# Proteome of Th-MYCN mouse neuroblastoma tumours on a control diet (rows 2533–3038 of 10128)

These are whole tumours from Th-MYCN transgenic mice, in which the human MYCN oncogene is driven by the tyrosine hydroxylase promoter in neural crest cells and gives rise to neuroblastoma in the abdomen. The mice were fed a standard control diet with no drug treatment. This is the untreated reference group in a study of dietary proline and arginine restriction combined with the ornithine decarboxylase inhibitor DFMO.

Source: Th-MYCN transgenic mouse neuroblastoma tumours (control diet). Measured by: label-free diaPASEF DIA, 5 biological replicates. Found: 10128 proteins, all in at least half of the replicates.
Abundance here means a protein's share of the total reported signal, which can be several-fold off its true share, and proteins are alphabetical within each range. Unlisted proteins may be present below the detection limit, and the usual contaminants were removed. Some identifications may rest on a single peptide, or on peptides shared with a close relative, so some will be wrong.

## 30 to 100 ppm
5031439G07Rik; Abcb6; Abcb7; Abcf3; Abi1; Acbd6; Acot13; Acot9; Acp6; Acsl3; Actr10; Acyp2; Ada; Adam10; Add3; Adh1; Adipoq; Adissp; Adpgk; Afdn; Afg2a; Afg3l1; Agk; Ago1; Agpat3; Agps; Agt.
Ahctf1; Akr1e2; Alg2; Anapc5; Ankhd1; Anpep; Anxa11; Ap3b1; Ap3s1; Ap3s2; Apoc3; App; Aqr; Arfip1; Arhgef1; Arhgef2; Arih1; Arl10; Armt1; Arpin; Arrb2; Arxes1/Arxes2; Asb6; Asph; Atad2; Atp6v0a1; Atrx.
Aurkaip1; Aven; B2m; Babam1; Bacc1; Bag3; Bag5; Bccip; Bckdha; Bcl11a; Bdh1; Bhmt; Birc6; Bles03; Bms1; Bola1; Bud31; C5; Cadm4; Cadps; Cand2; Cask; Cbfb; Ccdc167; Ccdc43; Ccdc47; Ccdc6.
Cd2ap; Cdh13; Cdk5; Cdk5rap3; Cdk7; Cdkn2aip; Celf2; Cetn3; Chaf1a; Chaf1b; Cherp; Chmp3; Chordc1; Chp1; Cip2a; Cmc1; Cnot10; Cnot9; Cnrip1; Commd10; Cpox; Cpt1b; Crat; Creg1; Crip1; Crlf3; Crocc2.
Cstf1; Ctsf; Cttnbp2; Cul7; Cwc27; Cyp19a1; Cyp20a1; Cyp51a1; Cyria; Dars2; Dbt; Dcaf13; Ddah1; Ddx24; Ddx51; Ddx55; Dhx33; Dhx37; Dhx38; Dlgap5; Dmtn; Dnaja3; Dnajb2; Dnajc13; Dohh; Dph5; Dynlt1.
Ebp; Eea1; Eefsec; Ehd4; Elmo2; Elp4; Emc4; Emilin1; Enah; Eno2; Evl; Exosc5; Exosc7; Exosc9; Ezr; Fads1; Fahd1; Fam162a; Farp1; Fbln2; Fbxo22; Flii; Fmnl2; Fmnl3; Fuca1; Fxn; Fyttd1.
Gabpa; Gadd45gip1; Gal3st4; Galk2; Gbf1; Gbp4; Gdap1; Gga1; Gga3; Gigyf2; Gmppb; Gmpr2; Gna13; Golga2; Gpaa1; Gpx4; Grk2; Gsk3a; Gstm2; Gtf2e1; Gtf2e2; Gtf3c1; Gusb; Habp2; Hdac6; Hells; Hikeshi.
Hip1; Hirip3; Hmgcs2; Hspa13; Hypk; Iars2; Igkc; Imp3; Insm2; Ints3; Irf2bpl; Itsn1; Ivd; Ivns1abp; Jakmip3; Kat7; Kif4; Klkb1; Kpna1; Krr1; Krt7; Krt8; Krtcap2; Kyat1; Lamb2; Larp4b; Las1l.
Letmd1; Lima1; Lipa; Lipe; Lman2l; Lpcat3; Lrch2; Lrg1; Lypla2; Lyrm4; Maip1; Map1lc3a; Map2k6; Map7d1; Mapk11; Max; Mccc1; Mccc2; Med16; Meis1; Mfap1a/Mfap1b; Mical1; Mllt11; Mmaa; Mms19; Mon2; Mphosph10.
Mpp7; Mrpl14; Mrpl16; Mrpl19; Mrpl40; Mrpl43; Mrpl50; Mrpl9; Mrps30; Mrps35; Mrps5; Mrps6; Msi1; mt-Nd2; Mtarc2; Mtch1; Mthfd2; Mtnd1; Mtnd4; Mtor; Mtpn; Mvd; Mylk; Naa30; Naa35; Naa38; Nagk.
Ncs1; Ndufa1; Ndufb11; Ndufb9; Nelfa; Nelfb; Nelfcd; Nfia; Nfkbiz; Nfyc; Ngdn; Nhlrc2; Nipsnap3b; Nisch; Nmd3; Nol12; Nova2; Npepl1; Nptx2; Nrbp1; Nrf1; Nsa2; Nup188; Nup43; Obscn; Ogfr; Orc3.
Osbpl10; Otud6b; P4ha1; Pabpc2; Pak1; Pam16; Papss1; Parl; Pcbd1; Pcdh18; Pcyt2; Pdcl; Pde12; Pde9a; Pdlim5; Pdxdc1; Pelp1; Pex14; Pex6; Phldb1; Phyhipl; Pitpna; Pitpnc1; Pkn1; Plbd2; Pld4; Plin1.
Plin4; Plk1; Plod3; Pmm1; Poglut1; Polb; Pold2; Poldip3; Pole3; Polr1a; Polr2d; Pop1; Ppan; Ppef2; Ppfia1; Ppic; Ppie; Ppp1r18; Ppwd1; Pqbp1; Prepl; Prkag2; Prps2; Prrc2a; Prxl2b; Ptbp3; Ptgr2.
Ptp4a2; Pycard; Pygl; Pym1; QNG1; Qsox1; Rab12; Rab3b; Rab5b; Rab8b; Rabl6; Rad21; Rala; Ranbp9; Rap1gds1; Rap2a; Rbm15; Rbm26; Rbm34; Rbm5; Rbm6; Rbm7; Rcn2; Rcor2; Rdh11; Relch; Rexo2.
Rhot2; Rims2; Riox2; Rpap3; Rraga; Rragd; Rrm2b; Rrp1b; Rtf1; Rtn4ip1; Rufy2; Rwdd4; Sap30bp; Sar1b; Scaf11; Scaf8; Scamp1; Scrib; Scyl2; Sec23a; Sec62; Sec63; Selenop; Selenot; Sfxn3; Shtn1; Sin3a.
Sirt2; Slc1a4; Slc25a25; Slc35b2; Slc35f2; Sltm; Smap1; Smap2; Smpd4; Snap47; Snx17; Spag9; Sparc; Spart; Spg21; Spin1; Spout1; Sptbn2; Srpk1; Ssbp2; Ssu72; Stat1; Stat3; Stau1; Stmn2; Strip1; Stx6.
Stx7; Sun2; Supv3l1; Syn1; Syngr2; Syp; Taf15; Tamm41; Tbl1x; Tbpl1; Tcirg1; Tead1; Thbs1; Thg1l; Thoc1; Tial1; Timm10; Timm22; Timm23; Tjp1; Tm9sf3; Tmem241; Tmem63b; Tmem69; Tmod3; Tmx3; Tnc.
Tomm20; Trappc1; Trappc5; Trappc6b; Trip11; Trmt5; Trrap; Tst; Ttc1; Ttc27; Ttc3; Tusc3; Txnl4a; Uba3; Uba5; Uba6; Ubap2; Ube2h; Ublcp1; Ubr5; Ufl1; Uqcc1; Urod; Usp19; Usp24; Usp4; Vps13c.
Vps25; Vps45; Vps50; Wasf2; Washc4; Washc5; Wdr37; Wdr4; Wdr48; Wdr74; Wipi2; Zc3h18; Zc3h4; Zfp292; Zfp638; Zmiz1; Zswim8; Zw10; Zwilch; Zwint.